**PC 44:7**

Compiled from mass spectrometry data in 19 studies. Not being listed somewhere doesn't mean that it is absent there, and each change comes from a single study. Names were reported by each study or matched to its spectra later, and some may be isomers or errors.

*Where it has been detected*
liver (Mus musculus) [4 studies]
cerebral cortex (Mus musculus) [3 studies]
blood plasma (Homo sapiens) [2 studies]
brain (Mus musculus) [2 studies]
skeletal muscle (Mus musculus) [2 studies]
basal ganglia (Mus musculus) [2 studies]
cerebellum (Mus musculus) [2 studies]
hippocampus (Mus musculus) [2 studies]
hypothalamus (Mus musculus) [2 studies]
medulla (Mus musculus) [2 studies]
midbrain (Mus musculus) [2 studies]
olfactory bulb (Mus musculus) [2 studies]
pons (Mus musculus) [2 studies]
thalamus (Mus musculus) [2 studies]
skeletal muscle (Danio rerio) [1 study]
BT-549 cells (Homo sapiens) [1 study]
22Rv1 cells (Homo sapiens) [1 study]
A375 cells (Homo sapiens) [1 study]
MIA PaCa-2 cells (Homo sapiens) [1 study]
adrenal gland (Mus musculus) [1 study]
small intestine (Mus musculus) [1 study]
testis (Mus musculus) [1 study]
epididymal adipose tissue (Mus musculus) [1 study]
kidney (Mus musculus) [1 study]
spinal cord (Mus musculus) [1 study]
blood serum (Mus musculus) [1 study]
lung (Mus musculus) [1 study]
blood plasma (Rattus norvegicus) [1 study]
cultured cells (Trypanosoma brucei brucei) [1 study]

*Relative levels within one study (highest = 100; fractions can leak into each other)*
Mus musculus: medulla 100, thalamus 99, pons 97, midbrain 92, down to hippocampus 23

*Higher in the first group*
Fads2 knockout vs wild type, in testis of 8-10 week old male C57BL/6J mice: 4.3-fold (n=3)

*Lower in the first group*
Cre-positive (Myrf loss) vs Cre-negative, 12 weeks after tamoxifen, in spinal cord of Plp1-iCKO-Myrf mice: 4-fold (n=5)
Cre-positive (Myrf loss) vs Cre-negative, 18 weeks after tamoxifen, in spinal cord of Plp1-iCKO-Myrf mice: 3.3-fold (n=8)

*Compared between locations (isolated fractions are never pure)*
hippocampus vs cerebral cortex, in brain regions of 92-week-old wild-type C57BL/6N mice: 1.9-fold lower (n=16)